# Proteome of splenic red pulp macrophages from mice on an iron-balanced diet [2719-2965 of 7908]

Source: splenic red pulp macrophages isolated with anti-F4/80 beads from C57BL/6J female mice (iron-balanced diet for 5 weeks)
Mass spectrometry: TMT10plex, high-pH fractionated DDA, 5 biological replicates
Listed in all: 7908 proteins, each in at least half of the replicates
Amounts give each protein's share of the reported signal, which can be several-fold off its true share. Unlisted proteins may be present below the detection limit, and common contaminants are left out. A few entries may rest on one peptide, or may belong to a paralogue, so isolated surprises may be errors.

| Symbol | Protein | Share (ppm) |
| --- | --- | --- |
| Sytl4 | Synaptotagmin-like protein 4 | 91 |
| Eif2b3 | Translation initiation factor eIF2B subunit gamma | 91 |
| Tmem30a | Cell cycle control protein 50A | 91 |
| Micu1 | Calcium uptake protein 1, mitochondrial | 91 |
| Prmt3 | Protein arginine N-methyltransferase 3 | 91 |
| Slc12a6 | Solute carrier family 12 member 6 | 91 |
| Nagk | N-acetyl-D-glucosamine kinase | 91 |
| Ndufs7 | NADH dehydrogenase [ubiquinone] iron-sulfur protein 7, mitochondrial | 91 |
| Ube2l3 | Ubiquitin-conjugating enzyme E2 L3 | 91 |
| Hdac3 | Histone deacetylase 3 | 91 |
| Rbm19 | Probable RNA-binding protein 19 | 91 |
| Sccpdh | Saccharopine dehydrogenase-like oxidoreductase | 91 |
| Pgghg | Protein-glucosylgalactosylhydroxylysine glucosidase | 91 |
| Mbd2 | Methyl-CpG-binding domain protein 2 | 91 |
| Angel2 | Protein angel homolog 2 | 91 |
| Irf5 | Interferon regulatory factor 5 | 91 |
| Acsf3 | Malonate--CoA ligase ACSF3, mitochondrial | 91 |
| Ddx3x | ATP-dependent RNA helicase DDX3X | 91 |
| Polr2c | DNA-directed RNA polymerase II subunit RPB3 | 91 |
| Cc2d1a | Coiled-coil and C2 domain-containing protein 1A | 91 |
| Bpnt2 | Golgi-resident adenosine 3',5'-bisphosphate 3'-phosphatase | 91 |
| Prps2 | Ribose-phosphate pyrophosphokinase 2 | 91 |
| Arap3 | Arf-GAP with Rho-GAP domain, ANK repeat and PH domain-containing protein 3 | 91 |
| Champ1 | Chromosome alignment-maintaining phosphoprotein 1 | 91 |
| Brms1l | Breast cancer metastasis-suppressor 1-like protein | 90 |
| Memo1 | Protein MEMO1 | 90 |
| Macroh2a1 | Core histone macro-H2A.1 | 90 |
| Cog7 | Conserved oligomeric Golgi complex subunit 7 | 90 |
| Tyk2 | Non-receptor tyrosine-protein kinase TYK2 | 90 |
| Cytip | Cytohesin-interacting protein | 90 |
| Fam91a1 | DNA segment, Chr 15, ERATO Doi 621, expressed, isoform CRA_a | 90 |
| Trappc5 | Trafficking protein particle complex subunit 5 | 90 |
| Arid1b | Protein Arid1b | 90 |
| Fam114a2 | Protein FAM114A2 | 90 |
| Tasor | Protein TASOR | 90 |
| Psmg1 | Proteasome assembly chaperone 1 | 90 |
| Pop1 | Blood vessel epicardial substance | 90 |
| Tbc1d8b | TBC1 domain family member 8B | 90 |
| Arid4b | AT-rich interactive domain-containing protein 4B | 90 |
| Dpm1 | Dolichol-phosphate mannosyltransferase subunit 1 | 90 |
| Pbdc1 | Protein PBDC1 | 90 |
| Prkcq | Protein kinase C theta type | 90 |
| Mfn1 | Mitofusin-1 | 90 |
| Ugt1a7 | UDP-glucuronosyltransferase 1A7 | 90 |
| Larp4b | La-related protein 4B | 89 |
| Setd2 | Histone-lysine N-methyltransferase SETD2 | 89 |
| Npl | N-acetylneuraminate lyase | 89 |
| Ssr2 | Signal sequence receptor, beta, isoform CRA_b | 89 |
| Cnot3 | CCR4-NOT transcription complex subunit 3 | 89 |
| Dffb | DNA fragmentation factor subunit beta | 89 |
| Mrps30 | Large ribosomal subunit protein mL65 | 89 |
| Cyp27a1 | Sterol 26-hydroxylase, mitochondrial | 89 |
| Crip2 | Crip2 protein | 89 |
| Rab5a | Ras-related protein Rab-5A | 89 |
| Sec16a | Protein transport protein Sec16A | 89 |
| Plxna1 | Plexin-A1 | 89 |
| Kdsr | 3-ketodihydrosphingosine reductase | 89 |
| Fyn | Tyrosine-protein kinase Fyn | 89 |
| Rab5b | RAB5B, member RAS oncogene family | 89 |
| Stat5b | Signal transducer and activator of transcription 5B | 89 |
| Polb | DNA polymerase beta | 89 |
| Faf2 | FAS-associated factor 2 | 89 |
| Hs1bp3 | HCLS1-binding protein 3 | 89 |
| Scamp4 | Secretory carrier membrane protein 4, isoform CRA_e | 89 |
| Tmco1 | Transmembrane and coiled-coil domain-containing protein 1 | 89 |
| Rab3d | Ras-related protein Rab-3D | 89 |
| Magt1 | Magnesium transporter protein 1 | 88 |
| Agpat5 | 1-acyl-sn-glycerol-3-phosphate acyltransferase epsilon | 88 |
| Aaas | Aladin | 88 |
| Ctsc | Dipeptidyl peptidase 1 | 88 |
| Ifi205a | Interferon-activable protein 205-A | 88 |
| Leo1 | RNA polymerase-associated protein LEO1 | 88 |
| Fig4 | Polyphosphoinositide phosphatase | 88 |
| Dnmt3a | DNA (cytosine-5)-methyltransferase 3A | 88 |
| Strn4 | Striatin-4 | 88 |
| Senp7 | Sentrin-specific protease 7 | 88 |
| Lrch4 | Leucine-rich repeat and calponin homology domain-containing protein 4 | 88 |
| Letmd1 | LETM1 domain-containing protein 1 | 88 |
| Apip | Methylthioribulose-1-phosphate dehydratase | 88 |
| Git1 | ARF GTPase-activating protein GIT1 | 88 |
| Rdh12 | Retinol dehydrogenase 12 | 88 |
| Exosc2 | Exosome complex component RRP4 | 88 |
| Tceb1 | Transcription elongation factor B polypeptide 1 | 88 |
| Sfxn2 | Sideroflexin | 88 |
| Sipa1l2 | Signal-induced proliferation-associated 1-like protein 2 | 88 |
| Csad | Cysteine sulfinic acid decarboxylase | 88 |
| Traf6 | TNF receptor-associated factor 6 | 88 |
| Cd68 | Macrosialin | 88 |
| Chkb | Choline/ethanolamine kinase | 87 |
| Papola | Poly(A) polymerase alpha | 87 |
| Hook3 | Protein Hook homolog 3 | 87 |
| Acp6 | Lysophosphatidic acid phosphatase type 6 | 87 |
| Cpne2 | Copine-2 | 87 |
| Rab32 | RAB32, member RAS oncogene family | 87 |
| Gys1 | Glycogen [starch] synthase, muscle | 87 |
| Alad | Delta-aminolevulinic acid dehydratase | 87 |
| Nisch | Nischarin | 87 |
| Atp5po | ATP synthase peripheral stalk subunit OSCP, mitochondrial | 87 |
| Arfip1 | Arfaptin-1 | 87 |
| Fxr2 | Fragile X mental retardation syndrome-related protein 2 | 87 |
| P4ha1 | Prolyl 4-hydroxylase subunit alpha-1 | 87 |
| P2rx7 | P2X purinoceptor | 87 |
| Il18 | Interleukin-18 | 86 |
| Dlg1 | Disks large homolog 1 | 86 |
| Dut | Deoxyuridine 5'-triphosphate nucleotidohydrolase | 86 |
| Ttc7 | Tetratricopeptide repeat protein 7A | 86 |
| Mtm1 | Myotubularin | 86 |
| H1-2 | Histone H1.2 | 86 |
| Mrps35 | 28S ribosomal protein S35, mitochondrial | 86 |
| Timp3 | Metalloproteinase inhibitor 3 | 86 |
| Cep120 | Centrosomal protein of 120 kDa | 86 |
| Rps14 | Small ribosomal subunit protein uS11 | 86 |
| Atp2c1 | Calcium-transporting ATPase | 86 |
| Map2k4 | Dual specificity mitogen-activated protein kinase kinase 4 | 86 |
| Nedd4l | E3 ubiquitin-protein ligase NEDD4-like | 86 |
| Taf5 | Transcription initiation factor TFIID subunit 5 | 86 |
| Cdk5 | Cyclin-dependent kinase 5 | 86 |
| Ccnt1 | Cyclin-T1 | 86 |
| Eif3j1 | Eukaryotic translation initiation factor 3 subunit J-A | 86 |
| Ces1c | Carboxylesterase 1C | 86 |
| Dera | Deoxyribose-phosphate aldolase | 86 |
| Cd101 | Immunoglobulin superfamily member 2 | 86 |
| Ppt2 | Lysosomal thioesterase PPT2 | 86 |
| Lrrc8c | Volume-regulated anion channel subunit LRRC8C | 86 |
| Ints8 | Integrator complex subunit 8 | 86 |
| Utp6 | U3 small nucleolar RNA-associated protein 6 homolog | 86 |
| Smarcad1 | SWI/SNF-related matrix-associated actin-dependent regulator of chromatin subfamily A containing DEAD/H box 1 | 86 |
| Mrps31 | Small ribosomal subunit protein mS31 | 86 |
| Tjp2 | Tight junction protein 2 | 85 |
| Tst | Thiosulfate sulfurtransferase | 85 |
| Uap1 | UDP-N-acetylhexosamine pyrophosphorylase | 85 |
| Utp18 | U3 small nucleolar RNA-associated protein 18 homolog | 85 |
| H2-Q7 | H-2 class I histocompatibility antigen, Q7 alpha chain | 85 |
| Pelo | Protein pelota homolog | 85 |
| Tyw1 | S-adenosyl-L-methionine-dependent tRNA 4-demethylwyosine synthase TYW1 | 85 |
| Spout1 | 28S rRNA (uridine-N(3))-methyltransferase | 85 |
| Apoe | Apolipoprotein E | 85 |
| Dhx37 | DEAH (Asp-Glu-Ala-His) box polypeptide 37 | 85 |
| Lcmt1 | Protein Lcmt1 | 85 |
| Plekhf2 | Pleckstrin homology domain-containing family F member 2 | 85 |
| Dcaf13 | DDB1- and CUL4-associated factor 13 | 85 |
| Rap2c | Ras-related protein Rap-2c | 85 |
| Ppp6r1 | Serine/threonine-protein phosphatase 6 regulatory subunit 1 | 85 |
| Yme1l1 | ATP-dependent zinc metalloprotease YME1L1 | 85 |
| Mtmr9 | Myotubularin-related protein 9 | 85 |
| Itih4 | Inter alpha-trypsin inhibitor, heavy chain 4 | 84 |
| Nsmaf | Protein FAN | 84 |
| Tmod3 | Tropomodulin-3 | 84 |
| Ofd1 | Oral-facial-digital syndrome 1 gene homolog (Human) | 84 |
| Smpd2 | Sphingomyelin phosphodiesterase 2 | 84 |
| Bdh1 | D-beta-hydroxybutyrate dehydrogenase, mitochondrial | 84 |
| Osbpl2 | Oxysterol-binding protein-related protein 2 | 84 |
| Cbx5 | Chromobox protein homolog 5 | 84 |
| Ddx10 | Probable ATP-dependent RNA helicase DDX10 | 84 |
| Tollip | Toll-interacting protein | 84 |
| Cyp20a1 | Cytochrome P450 20A1 | 84 |
| Mif | Macrophage migration inhibitory factor | 84 |
| Srsf9 | Serine/arginine-rich splicing factor 9 | 84 |
| Hpx | Hemopexin | 84 |
| Kif11 | Kinesin-like protein KIF11 | 84 |
| Pycr2 | Pyrroline-5-carboxylate reductase | 84 |
| Bank1 | B-cell scaffold protein with ankyrin repeats | 84 |
| Abhd16a | Phosphatidylserine lipase ABHD16A | 84 |
| Znf652 | Zinc finger protein 652 | 84 |
| Q91WE4 | UPF0729 protein C18orf32 homolog | 84 |
| Mrpl45 | Large ribosomal subunit protein mL45 | 84 |
| Psmb7 | Proteasome subunit beta type-7 | 84 |
| Cox7c | Cytochrome c oxidase subunit 7C, mitochondrial | 84 |
| Sephs2 | Selenide, water dikinase 2 | 84 |
| Pik3c2a | Phosphatidylinositol 4-phosphate 3-kinase C2 domain-containing subunit alpha | 84 |
| Cog5 | Conserved oligomeric Golgi complex subunit 5 | 83 |
| Anapc2 | Anaphase-promoting complex subunit 2 | 83 |
| Klhdc4 | Kelch domain containing 4, isoform CRA_a | 83 |
| Suox | Sulfite oxidase, mitochondrial | 83 |
| Slc8a1 | Sodium/calcium exchanger 1 | 83 |
| Nol10 | Nucleolar protein 10 | 83 |
| Ppil1 | Peptidyl-prolyl cis-trans isomerase | 83 |
| Smpd4 | Sphingomyelin phosphodiesterase 4 | 83 |
| Mfsd1 | Lysosomal dipeptide transporter MFSD1 | 83 |
| Spata5 | Spermatogenesis-associated protein 5 | 83 |
| Helz | Probable helicase with zinc finger domain | 83 |
| Hnmt | Histamine N-methyltransferase | 83 |
| Usp10 | Ubiquitin carboxyl-terminal hydrolase 10 | 83 |
| Nsdhl | NAD(P) dependent steroid dehydrogenase-like | 83 |
| Luc7l2 | Putative RNA-binding protein Luc7-like 2 | 83 |
| Pgam5 | Serine/threonine-protein phosphatase PGAM5, mitochondrial | 83 |
| Akr1e2 | 1,5-anhydro-D-fructose reductase | 83 |
| Pank4 | 4'-phosphopantetheine phosphatase | 83 |
| Bltp3b | Bridge-like lipid transfer protein family member 3B | 83 |
| Ace | Angiotensin-converting enzyme | 83 |
| Rassf5 | Ras association domain-containing protein 5 | 83 |
| Ddx52 | Probable ATP-dependent RNA helicase DDX52 | 83 |
| Pcif1 | mRNA (2'-O-methyladenosine-N(6)-)-methyltransferase | 82 |
| Ighv7-1 | Protein Ighv7-1 | 82 |
| Dnase2a | Deoxyribonuclease-2-alpha | 82 |
| Gabarap | Gamma-aminobutyric acid receptor-associated protein | 82 |
| Dapp1 | Dual adapter for phosphotyrosine and 3-phosphotyrosine and 3-phosphoinositide | 82 |
| Cnot6l | CCR4-NOT transcription complex subunit 6-like | 82 |
| Pold2 | DNA polymerase delta subunit 2 | 82 |
| Cnpy2 | Protein canopy homolog 2 | 82 |
| Dbr1 | Lariat debranching enzyme | 82 |
| Nelfcd | Negative elongation factor D | 82 |
| Lgmn | Legumain | 82 |
| Scfd2 | Sec1 family domain-containing protein 2 | 82 |
| Atp6v0a2 | V-type proton ATPase 116 kDa subunit a 2 | 82 |
| Tmx2 | Thioredoxin-related transmembrane protein 2 | 82 |
| Rpa2 | Replication protein A 32 kDa subunit | 82 |
| Sf3a2 | Splicing factor 3A subunit 2 | 82 |
| Arf3 | ADP-ribosylation factor 3 | 82 |
| Parp12 | Protein mono-ADP-ribosyltransferase PARP12 | 82 |
| Qrsl1 | Glutamyl-tRNA(Gln) amidotransferase subunit A, mitochondrial | 82 |
| Tbrg4 | FAST kinase domain-containing protein 4 | 82 |
| Lpxn | Leupaxin | 82 |
| Nbn | Nibrin | 82 |
| Naa50 | N-alpha-acetyltransferase 50 | 82 |
| Dpp8 | Dipeptidyl peptidase 8 | 82 |
| Wdr89 | WD repeat-containing protein 89 | 81 |
| Ankrd17 | Ankyrin repeat domain-containing protein 17 | 81 |
| Gtf2e1 | General transcription factor IIE subunit 1 | 81 |
| Ly6g6f | Ly6g6f protein | 81 |
| Foxk1 | Forkhead box protein K1 | 81 |
| Mfsd10 | Major facilitator superfamily domain-containing protein 10 | 81 |
| Sirt1 | NAD-dependent protein deacetylase sirtuin-1 | 81 |
| Thoc3 | THO complex subunit 3 | 81 |
| Nosip | Nitric oxide synthase-interacting protein | 81 |
| Keap1 | Kelch-like ECH-associated protein 1 | 81 |
| Atp1b3 | Sodium/potassium-transporting ATPase subunit beta-3 | 81 |
| Dctn3 | Dynactin subunit 3 | 81 |
| Cd36 | Platelet glycoprotein 4 | 81 |
| Pacc1 | Proton-activated chloride channel | 81 |
| Eef1e1 | Eukaryotic translation elongation factor 1 epsilon-1 | 81 |
| Akr1b10 | MCG142264, isoform CRA_b | 81 |
| Rps12 | Small ribosomal subunit protein eS12 | 81 |
| Dhrs11 | Dehydrogenase/reductase SDR family member 11 | 81 |
| Tbcc | Tubulin-specific chaperone C | 81 |
| Mitd1 | MIT domain-containing protein 1 | 80 |
| Cog1 | Conserved oligomeric Golgi complex subunit 1 | 80 |
| Bnip2 | BCL2/adenovirus E1B 19 kDa protein-interacting protein 2 | 80 |
| Actr10 | Actin-related protein 10 | 80 |
| Sash3 | SAM and SH3 domain-containing protein 3 | 80 |
| Ctnnd1 | Catenin delta-1 | 80 |
| Fbxw11 | F-box/WD repeat-containing protein 11 | 80 |
| Rars2 | Probable arginine--tRNA ligase, mitochondrial | 80 |
| Cln5 | Ceroid-lipofuscinosis neuronal protein 5 homolog | 80 |
| Cttnbp2nl | CTTNBP2 N-terminal-like protein | 80 |
| Anks1a | Ankyrin repeat and SAM domain-containing protein 1A | 80 |
| Noc2l | Nucleolar complex protein 2 homolog | 80 |